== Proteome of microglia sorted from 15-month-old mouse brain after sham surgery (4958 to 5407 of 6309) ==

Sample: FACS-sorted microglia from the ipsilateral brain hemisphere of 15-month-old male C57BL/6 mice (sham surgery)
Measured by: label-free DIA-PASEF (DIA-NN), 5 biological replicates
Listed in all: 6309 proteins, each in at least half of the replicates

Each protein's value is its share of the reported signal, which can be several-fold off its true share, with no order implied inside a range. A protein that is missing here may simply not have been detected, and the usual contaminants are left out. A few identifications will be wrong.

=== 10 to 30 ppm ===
gene,description
Aars2,"Alanine--tRNA ligase, mitochondrial"
Abcc4,ATP-binding cassette sub-family C member 4
Abitram,Protein Abitram
Adam22,Disintegrin and metalloproteinase domain-containing protein 22
Akap7,A-kinase anchor protein 7 isoform gamma
Aldh1a1,Aldehyde dehydrogenase 1A1
Alkbh3,Alpha-ketoglutarate-dependent dioxygenase alkB homolog 3
Alkbh5,RNA demethylase ALKBH5
Anapc10,Anaphase-promoting complex subunit 10
Anln,Anillin
Antkmt,Adenine nucleotide translocase lysine N-methyltransferase
Ap1g2,AP-1 complex subunit gamma-like 2
Ap3m2,AP-3 complex subunit mu-2
Ap5z1,AP-5 complex subunit zeta-1
Apaf1,Apoptotic protease-activating factor 1
Apoa1,Apolipoprotein A-I
Aqp4,Aquaporin-4
Arhgef11,Rho guanine nucleotide exchange factor 11
Arid4b,AT-rich interactive domain-containing protein 4B
Arl14ep,ARL14 effector protein
Asah2,Neutral ceramidase
Asb6,Ankyrin repeat and SOCS box protein 6
Asns,Asparagine synthetase [glutamine-hydrolyzing]
Asxl2,Putative Polycomb group protein ASXL2
Atp11c,Phospholipid-transporting ATPase 11C
Atp2b4,Plasma membrane calcium-transporting ATPase 4
Atp2c1,Calcium-transporting ATPase type 2C member 1
B4galt5,"Beta-1,4-galactosyltransferase 5"
Baiap2,BAR/IMD domain-containing adapter protein 2
Bcat1,"Branched-chain-amino-acid aminotransferase, cytosolic"
Bcs1l,Mitochondrial chaperone BCS1
Birc6,Dual E2 ubiquitin-conjugating enzyme/E3 ubiquitin-protein ligase BIRC6
Bms1,"BMS1 homolog, ribosome assembly protein (Yeast)"
Bod1,Biorientation of chromosomes in cell division protein 1
Brms1,Breast cancer metastasis-suppressor 1 homolog
C3,Complement C3
Cadm2,Cell adhesion molecule 2
Cadm4,Cell adhesion molecule 4
Cadps,Calcium-dependent secretion activator 1
Camkv,CaM kinase-like vesicle-associated protein
Camsap2,Calmodulin-regulated spectrin-associated protein 2
Cand2,Cullin-associated NEDD8-dissociated protein 2
Capn3,Calpain-3
Casp7,Caspase-7
Cavin2,Caveolae-associated protein 2
Cavin3,Caveolae-associated protein 3
Cbll1,E3 ubiquitin-protein ligase Hakai
Ccdc117,Coiled-coil domain-containing protein 117
Ccdc51,Mitochondrial potassium channel
Cd1d1,Antigen-presenting glycoprotein CD1d1
Cd200,OX-2 membrane glycoprotein
Cd82,CD82 antigen
Cdh13,Cadherin-13
Cdkn1c,Cyclin-dependent kinase inhibitor 1C
Cdyl,Chromodomain Y-like protein
Cep131,Centrosomal protein of 131 kDa
Cep152,Centrosomal protein of 152 kDa
Cep57,Centrosomal protein of 57 kDa
Cfap36,Cilia- and flagella-associated protein 36
Cfap74,Cilia- and flagella-associated protein 74
Chd2,Chromodomain-helicase-DNA-binding protein 2
Chdh,"Choline dehydrogenase, mitochondrial"
Chek2,Serine/threonine-protein kinase Chk2
Ciapin1,Anamorsin
Cmtm6,CKLF-like MARVEL transmembrane domain-containing protein 6
Cnn3,Calponin-3
Cnst,Consortin
COA4,"Cytochrome c oxidase assembly factor 4 homolog, mitochondrial"
Cog1,Conserved oligomeric Golgi complex subunit 1
Cog2,Conserved oligomeric Golgi complex subunit 2
Cog4,Conserved oligomeric Golgi complex subunit 4
Coq10a,"Coenzyme Q-binding protein COQ10 homolog B, mitochondrial"
Coq4,"Ubiquinone biosynthesis protein COQ4 homolog, mitochondrial"
Cox15,Heme A synthase COX15
Crbn,Protein cereblon
Csf3r,Granulocyte colony-stimulating factor receptor
Ctdsp1,Carboxy-terminal domain RNA polymerase II polypeptide A small phosphatase 1
Ctdspl2,CTD small phosphatase-like protein 2
Ctu1,Cytoplasmic tRNA 2-thiolation protein 1
Cwc22,Pre-mRNA-splicing factor CWC22 homolog
Cwf19l2,CWF19-like protein 2
Cyld,Ubiquitin carboxyl-terminal hydrolase CYLD
Dap3,Small ribosomal subunit protein mS29
Dcaf1,DDB1- and CUL4-associated factor 1
Ddx20,Probable ATP-dependent RNA helicase DDX20
Ddx31,ATP-dependent DNA helicase DDX31
Deaf1,Deformed epidermal autoregulatory factor 1 homolog
Deptor,DEP domain-containing mTOR-interacting protein
Dgat1,Diacylglycerol O-acyltransferase 1
Dgcr8,Microprocessor complex subunit DGCR8
Dhodh,"Dihydroorotate dehydrogenase (quinone), mitochondrial"
Dhrs11,Dehydrogenase/reductase SDR family member 11
Dhx16,Pre-mRNA-splicing factor ATP-dependent RNA helicase DHX16
Dhx30,ATP-dependent RNA helicase DHX30
Dhx37,DEAH (Asp-Glu-Ala-His) box polypeptide 37
Dhx58,ATP-dependent RNA helicase DHX58
Dmxl1,DmX-like protein 1
Dnajc19,Mitochondrial import inner membrane translocase subunit TIM14
Dnajc30,"DnaJ homolog subfamily C member 30, mitochondrial"
Dnajc6,Auxilin
Dph5,Diphthine methyl ester synthase
Dpy19l4,Probable C-mannosyltransferase DPY19L4
Dpysl4,Dihydropyrimidinase-related protein 4
Dusp7,Dual specificity protein phosphatase 7
Dvl3,Segment polarity protein dishevelled homolog DVL-3
Ears2,"Nondiscriminating glutamyl-tRNA synthetase EARS2, mitochondrial"
Edc3,Enhancer of mRNA-decapping protein 3
Ei24,Etoposide-induced protein 2.4
Eif2b4,Translation initiation factor eIF2B subunit delta
Elf2,ETS-related transcription factor Elf-2
Elk3,ETS domain-containing protein Elk-3
Elmod2,ELMO domain-containing protein 2
Elp2,Elongator complex protein 2
Emb,Embigin
Emsy,BRCA2-interacting transcriptional repressor EMSY
Entpd2,Ectonucleoside triphosphate diphosphohydrolase 2
Ets1,Protein C-ets-1
Evi5,Ecotropic viral integration site 5 protein
Exd2,Exonuclease 3'-5' domain-containing protein 2
Ext2,Exostosin-2
F3,Tissue factor
F8a1,40-kDa huntingtin-associated protein
Fabp7,"Fatty acid-binding protein, brain"
Fah,Fumarylacetoacetase
Fam118b,Protein FAM118B
Fam185a,Protein FAM185A
Fam76a,Protein FAM76A
Fam98c,"Family with sequence similarity 98, member C"
Fbxl15,F-box/LRR-repeat protein 15
Fgb,Fibrinogen beta chain
Fgr,Tyrosine-protein kinase Fgr
Flnc,Filamin-C
Foxj2,Forkhead box protein J2
Foxp1,Forkhead box protein P1
Fut11,GDP-fucose protein O-fucosyltransferase 4
Fxyd6,FXYD domain-containing ion transport regulator 6
Gale,UDP-glucose 4-epimerase
Gatad1,GATA zinc finger domain-containing protein 1
Gemin5,Gem-associated protein 5
Ghdc,GH3 domain-containing protein
Gkap1,G kinase-anchoring protein 1
Gls2,"Glutaminase liver isoform, mitochondrial"
Gna12,Guanine nucleotide-binding protein subunit alpha-12
Gne,Bifunctional UDP-N-acetylglucosamine 2-epimerase/N-acetylmannosamine kinase
Gnl2,Nucleolar GTP-binding protein 2
Gpr137b,Integral membrane protein GPR137B
Gsap,Gamma-secretase-activating protein
Gsdma,Gasdermin-A
Gtf2e2,General transcription factor IIE subunit 2
Gtf2h5,General transcription factor IIH subunit 5
Gtpbp3,"5-taurinomethyluridine-[tRNA] synthase subunit GTPB3, mitochondrial"
H2-DMb1,"Class II histocompatibility antigen, M beta 1 chain"
Hacl1,2-hydroxyacyl-CoA lyase 1
Hapln1,Hyaluronan and proteoglycan link protein 1
Haus1,HAUS augmin-like complex subunit 1
Haus6,"HAUS augmin-like complex, subunit 6"
Hax1,HCLS1-associated protein X-1
Hbs1l,HBS1-like protein
Heatr3,HEAT repeat-containing protein 3
Hectd3,E3 ubiquitin-protein ligase HECTD3
Hgsnat,Heparan-alpha-glucosaminide N-acetyltransferase
Hikeshi,Protein Hikeshi
Htt,Huntingtin
Hycc1,Hyccin
Hykk,Hydroxylysine kinase
Igkc,Immunoglobulin kappa constant
Impa2,Inositol monophosphatase 2
Ing1,Inhibitor of growth protein 1
Ino80,Chromatin-remodeling ATPase INO80
Ints4,Integrator complex subunit 4
Ints6l,Integrator complex subunit 6-like
Ints7,Integrator complex subunit 7
Ints9,Integrator complex subunit 9
Ipo4,Importin-4
Ipo8,Importin-8
Iqsec1,IQ motif and SEC7 domain-containing protein 1
Irak2,Interleukin-1 receptor-associated kinase-like 2
Irgq,Immunity-related GTPase family Q protein
Itga5,Integrin alpha-5
Itgb2l,Integrin beta-2-like protein
Itpk1,Inositol-tetrakisphosphate 1-kinase
Itpr1,"Inositol 1,4,5-trisphosphate-gated calcium channel ITPR1"
Kansl3,KAT8 regulatory NSL complex subunit 3
Kctd10,BTB/POZ domain-containing adapter for CUL3-mediated RhoA degradation protein 3
Kdm1b,Lysine-specific histone demethylase 1B
Kdm2b,Lysine-specific demethylase 2B
Kdm3a,Lysine-specific demethylase 3A
Kdsr,3-ketodihydrosphingosine reductase
Kiaa0513,Uncharacterized protein KIAA0513
Kiaa2013,Uncharacterized protein KIAA2013
Kif3a,Kinesin-like protein KIF3A
Kifbp,KIF-binding protein
Kin,DNA/RNA-binding protein KIN17
Kmt2b,Histone-lysine N-methyltransferase 2B
Kmt2c,Histone-lysine N-methyltransferase 2C
Kri1,Protein KRI1 homolog
Krr1,KRR1 small subunit processome component homolog
Lama1,Laminin subunit alpha-1
Lama5,Laminin subunit alpha-5
Ldb1,LIM domain-binding protein 1
Lin54,Protein lin-54 homolog
Lin9,Protein lin-9 homolog
LRWD1,Leucine-rich repeat and WD repeat-containing protein 1
Mak16,Protein MAK16 homolog
Malsu1,Mitochondrial assembly of ribosomal large subunit protein 1
Map2,Microtubule-associated protein 2
Mapkapk3,MAP kinase-activated protein kinase 3
Mau2,MAU2 chromatid cohesion factor homolog
Mblac1,Metallo-beta-lactamase domain-containing protein 1
Mcrs1,Microspherule protein 1
Med12,Mediator of RNA polymerase II transcription subunit 12
Med13,Mediator of RNA polymerase II transcription subunit 13
Med16,Mediator of RNA polymerase II transcription subunit 16
Mgat1,"Alpha-1,3-mannosyl-glycoprotein 2-beta-N-acetylglucosaminyltransferase"
Mgst1,Microsomal glutathione S-transferase 1
Mib1,E3 ubiquitin-protein ligase MIB1
Micu2,"Calcium uptake protein 2, mitochondrial"
Mid1ip1,Mid1-interacting protein 1
Mier3,Mesoderm induction early response protein 3
Mif4gd,MIF4G domain-containing protein
Mipep,Mitochondrial intermediate peptidase
Mitf,Microphthalmia-associated transcription factor
Mmaa,"Methylmalonic aciduria type A homolog, mitochondrial"
Mmp9,Matrix metalloproteinase-9
Mocs1,Molybdenum cofactor biosynthesis protein 1
Morc2a,ATPase MORC2A
Morf4l2,Mortality factor 4-like protein 2
Mrpl21,Large ribosomal subunit protein bL21m
Mrpl4,Large ribosomal subunit protein uL4m
Mrpl47,Large ribosomal subunit protein uL29m
Mrps10,Small ribosomal subunit protein uS10m
Mrps31,Small ribosomal subunit protein mS31
Mrps34,Small ribosomal subunit protein mS34
Mrps35,Small ribosomal subunit protein mS35
Mtm1,Myotubularin
Mtmr2,"Phosphatidylinositol-3,5-bisphosphate 3-phosphatase MTMR2"
Mtx3,Metaxin
Mycbp2,E3 ubiquitin-protein ligase MYCBP2
Myo5a,Unconventional myosin-Va
Myof,Myoferlin
N4bp1,NEDD4-binding protein 1
Nadk,NAD kinase
Nat9,Alpha/beta-tubulin-N-acetyltransferase 9
Nav3,Neuron navigator 3
Nccrp1,F-box only protein 50
Nckipsd,NCK-interacting protein with SH3 domain
Ncoa1,Nuclear receptor coactivator 1
Nebl,LIM zinc-binding domain-containing Nebulette
Nedd1,Protein NEDD1
Nedd4,E3 ubiquitin-protein ligase NEDD4
Nemp1,Nuclear envelope integral membrane protein 1
Nf1,Neurofibromin
Nfix,Nuclear factor 1 X-type
Ngly1,Peptide-N(4)-(N-acetyl-beta-glucosaminyl)asparagine amidase
Nin,Ninein
Nkapd1,NKAP domain containing 1
Nkrf,NF-kappa-B-repressing factor
Nmt2,Glycylpeptide N-tetradecanoyltransferase 2
Nol7,U3 small nucleolar RNA-associated protein NOL7
Nol9,Polynucleotide 5'-hydroxyl-kinase NOL9
Nos3,Nitric oxide synthase 3
Nsd1,"Histone-lysine N-methyltransferase, H3 lysine-36 specific"
Nsdhl,"Sterol-4-alpha-carboxylate 3-dehydrogenase, decarboxylating"
Nsmce3,Non-structural maintenance of chromosomes element 3 homolog
Ogg1,N-glycosylase/DNA lyase
Orc6,Origin recognition complex subunit 6
Ormdl2,ORM1-like protein 2
Otud7b,OTU domain-containing protein 7B
Palld,Palladin
Pan3,PAN2-PAN3 deadenylation complex subunit Pan3
Pcgf1,Polycomb group RING finger protein 1
Pcmtd2,Protein-L-isoaspartate O-methyltransferase domain-containing protein 2
Pcp4,Calmodulin regulator protein PCP4
Pdlim7,PDZ and LIM domain protein 7
Pdp1,"[Pyruvate dehydrogenase [acetyl-transferring]]-phosphatase 1, mitochondrial"
Pdzd11,PDZ domain-containing protein 11
Pdzd8,PDZ domain-containing protein 8
Pex11b,Peroxisomal membrane protein 11B
Pex5l,PEX5-related protein
Phactr2,Phosphatase and actin regulator
Phf14,PHD finger protein 14
Phf24,PHD finger protein 24
Phf8,Histone lysine demethylase PHF8
Phip,PH-interacting protein
Phyhipl,Phytanoyl-CoA hydroxylase-interacting protein-like
Pi4kb,Phosphatidylinositol 4-kinase beta
Pigu,GPI-anchor transamidase component PIGU
Pip5k1c,Phosphatidylinositol 4-phosphate 5-kinase type-1 gamma
Pkn2,Serine/threonine-protein kinase N2
Pkp1,Plakophilin-1
Plekha1,Pleckstrin homology domain-containing family A member 1
Plekhm2,Pleckstrin homology domain-containing family M member 2
Plxna4,Plexin-A4
Pnkd,Probable thioesterase PNKD
Pold3,DNA polymerase delta subunit 3
Pold4,DNA polymerase delta subunit 4
Polr1a,DNA-directed RNA polymerase I subunit RPA1
Polr3d,DNA-directed RNA polymerase III subunit RPC4
Pop1,"Processing of 1, ribonuclease P/MRP family, (S. cerevisiae)"
Pphln1,Periphilin-1
Ppp1r14b,Protein phosphatase 1 regulatory subunit 14B
Ppp2r1b,Serine/threonine-protein phosphatase 2A 65 kDa regulatory subunit A beta isoform
Prag1,Inactive tyrosine-protein kinase PRAG1
Prkaca,cAMP-dependent protein kinase catalytic subunit alpha
Prmt5,Protein arginine N-methyltransferase 5
Psen1,Presenilin-1
Psmg1,Proteasome assembly chaperone 1
Psmg4,Proteasome assembly chaperone 4
Ptk2,Focal adhesion kinase 1
Ptpmt1,Phosphatidylglycerophosphatase and protein-tyrosine phosphatase 1
Ptpro,Receptor-type tyrosine-protein phosphatase O
Pwp2,Periodic tryptophan protein 2 homolog
Pwwp3a,PWWP domain-containing DNA repair factor 3A
Pxk,PX domain-containing protein kinase-like protein
Q8C3W1,Uncharacterized protein C1orf198 homolog
Q8C708,Transmembrane protein C16orf54 homolog
Rab28,Ras-related protein Rab-28
Rabl3,Rab-like protein 3
Rad1,Cell cycle checkpoint protein RAD1
Rapgef1,CRK SH3-binding GNRP
Rb1,Retinoblastoma-associated protein
Rbfox2/Rbfox1,RNA binding protein fox-1 homolog 2
Rcan1,Calcipressin-1
Rcl1,RNA 3'-terminal phosphate cyclase-like protein
Retreg3,Reticulophagy regulator 3
Rfx3,Transcription factor RFX3
Rfx5,DNA-binding protein Rfx5
Rgl2,Ral guanine nucleotide dissociation stimulator-like 2
Rif1,Telomere-associated protein RIF1
Rnf31,E3 ubiquitin-protein ligase RNF31
Rngtt,mRNA-capping enzyme
Rpp38,Ribonuclease P protein subunit p38
Rpp40,Ribonuclease P protein subunit p40
Rps19bp1,Active regulator of SIRT1
Rrp12,RRP12-like protein
Rsbn1,Lysine-specific demethylase 9
Rufy2,RUN and FYVE domain-containing protein 2
Sardh,"Sarcosine dehydrogenase, mitochondrial"
Sat2,Thialysine N-epsilon-acetyltransferase
Secisbp2l,Selenocysteine insertion sequence-binding protein 2-like
Selenok,Selenoprotein K
Senp1,Sentrin-specific protease 1
Senp8,Sentrin-specific protease 8
Serinc1,Serine incorporator 1
Serpinc1,Antithrombin-III
Setdb1,Histone-lysine N-methyltransferase SETDB1
Setdb2,Histone-lysine N-methyltransferase SETDB2
Sirt5,"NAD-dependent protein deacylase sirtuin-5, mitochondrial"
Sirt6,NAD-dependent protein deacylase sirtuin-6
Skic3,Superkiller complex protein 3
Slc12a7,Solute carrier family 12 member 7
Slc2a3,"Solute carrier family 2, facilitated glucose transporter member 3"
Slc30a5,Proton-coupled zinc antiporter SLC30A5
Slc35e1,Solute carrier family 35 member E1
Slc38a3,Sodium-coupled neutral amino acid transporter 3
Slc39a10,Zinc transporter ZIP10
Slc43a2,Large neutral amino acids transporter small subunit 4
Slc4a7,Sodium bicarbonate cotransporter 3
Slc6a9,Sodium- and chloride-dependent glycine transporter 1
Slc8a1,Sodium/calcium exchanger 1
Slc9a1,Sodium/hydrogen exchanger 1
Smc5,Structural maintenance of chromosomes protein 5
Smcr8,Guanine nucleotide exchange protein SMCR8
Snip1,Smad nuclear-interacting protein 1
Snx13,Sorting nexin-13
Snx20,Sorting nexin-20
Snx8,Sorting nexin-8
Spout1,28S rRNA (uridine-N(3))-methyltransferase
Srbd1,S1 RNA-binding domain-containing protein 1
Srd5a3,Polyprenal reductase
Srfbp1,Serum response factor-binding protein 1
Srpk2,SRSF protein kinase 2
Ssh3,Protein phosphatase Slingshot homolog 3
Ssna1,Microtubule nucleation factor SSNA1
Stk25,Serine/threonine-protein kinase 25
Supt7l,STAGA complex 65 subunit gamma
Supv3l1,"ATP-dependent RNA helicase SUPV3L1, mitochondrial"
Surf1,Surfeit locus protein 1
Surf2,Surfeit locus protein 2
Surf4,Surfeit locus protein 4
Sv2b,Synaptic vesicle glycoprotein 2B
Synm,Synemin
Taf13,Transcription initiation factor TFIID subunit 13
Taf2,Transcription initiation factor TFIID subunit 2
Taf3,Transcription initiation factor TFIID subunit 3
Tbc1d10a,TBC1 domain family member 10A
Tbc1d2b,TBC1 domain family member 2B
Tbc1d8b,TBC1 domain family member 8B
Tcf3,Transcription factor E2-alpha
Tcp11l1,T-complex protein 11-like protein 1
Tdp2,Tyrosyl-DNA phosphodiesterase 2
Tdrd3,Tudor domain-containing protein 3
Tecpr1,Tectonin beta-propeller repeat-containing protein 1
Thnsl1,Threonine synthase-like 1
Timm21,Mitochondrial import inner membrane translocase subunit Tim21
Tm9sf1,Transmembrane 9 superfamily member 1
Tmem106a,Transmembrane protein 106A
Tmem160,Transmembrane protein 160
Tnfaip3,Tumor necrosis factor alpha-induced protein 3
Tnrc18,Trinucleotide repeat-containing gene 18 protein
Tom1l1,TOM1-like protein 1
Traf3ip3,TRAF3-interacting JNK-activating modulator
Trim32,E3 ubiquitin-protein ligase TRIM32
Trit1,tRNA dimethylallyltransferase
Tsc1,Hamartin
Tsc22d2,TSC22 domain family protein 2
Tsen34,tRNA-splicing endonuclease subunit Sen34
Tsen54,tRNA-splicing endonuclease subunit Sen54
Ttc13,Tetratricopeptide repeat domain 13
Ttc7a,Tetratricopeptide repeat protein 7A
Txndc9,Thioredoxin domain-containing protein 9
Uap1,UDP-N-acetylhexosamine pyrophosphorylase
Ube3c,Ubiquitin-protein ligase E3C
Ubn2,Ubinuclein-2
Ubr2,E3 ubiquitin-protein ligase UBR2
Ubr7,Putative E3 ubiquitin-protein ligase UBR7
Ugdh,UDP-glucose 6-dehydrogenase
Uhrf2,E3 ubiquitin-protein ligase UHRF2
Unc13d,Protein unc-13 homolog D
Uros,Uroporphyrinogen-III synthase
Uxs1,UDP-glucuronic acid decarboxylase 1
Vars2,"Valine--tRNA ligase, mitochondrial"
Vat1l,Synaptic vesicle membrane protein VAT-1 homolog-like
Vav2,Guanine nucleotide exchange factor VAV2
Vps13a,Intermembrane lipid transfer protein VPS13A
Vwf,von Willebrand factor
Wasl,Actin nucleation-promoting factor WASL
Wdfy3,WD repeat and FYVE domain-containing protein 3
Wdr13,WD repeat-containing protein 13
Wdr45,WD repeat domain phosphoinositide-interacting protein 4
Wdr55,WD repeat-containing protein 55
Wdr81,WD repeat-containing protein 81
Wls,Protein wntless homolog
Wrnip1,ATPase WRNIP1
Wwox,WW domain-containing oxidoreductase
Wwp2,NEDD4-like E3 ubiquitin-protein ligase WWP2
Xaf1,XIAP-associated factor 1
Xpc,DNA repair protein complementing XP-C cells homolog
Xpo4,Exportin-4
Yeats2,YEATS domain-containing protein 2
Yipf5,Protein YIPF5
Zdhhc13,Palmitoyltransferase ZDHHC13
Zfp37,Zinc finger protein 37
Zfpm1,Zinc finger protein ZFPM1
Zfyve21,Zinc finger FYVE domain-containing protein 21
Znf143,Zinc finger protein 143
Znf622,Cytoplasmic 60S subunit biogenesis factor ZNF622
Znf629,Zinc finger protein 629
Znf800,Zinc finger protein 800
Znf865,Zinc finger protein 865